Pseudomonas aeruginosa PA0071 (Sulfatase-modifying factor enzyme domain-containing protein)

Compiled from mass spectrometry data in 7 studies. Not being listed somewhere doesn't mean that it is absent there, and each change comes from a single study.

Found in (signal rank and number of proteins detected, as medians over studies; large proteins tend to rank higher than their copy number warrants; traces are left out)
cultured cells (Pseudomonas aeruginosa with Pseudomonas phage WCHPA-P1)	#1300 of 3400 (1 study)
cultured cells	#1500 of 3500 (4 studies, 1100 to 1900)
cultured cells (Pseudomonas aeruginosa with Pseudomonas phage phiKZ)	#1500 of 3000 (2 studies, 1300 to 1800)

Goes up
Pseudomonas aeruginosa clinical isolate LESB58 grown in cation-adjusted Mueller-Hinton broth; carbenicillin (4 h) vs untreated 4 h control: 15x (n=4)
Pseudomonas aeruginosa clinical isolate LESB58 grown in cation-adjusted Mueller-Hinton broth; piperacillin (4 h) vs untreated 4 h control: 2.2x (n=4)

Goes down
Pseudomonas aeruginosa cultured in LB medium to early stationary phase; oxaborole-resistant mutant 11 vs wild type: 2.4x (n=4)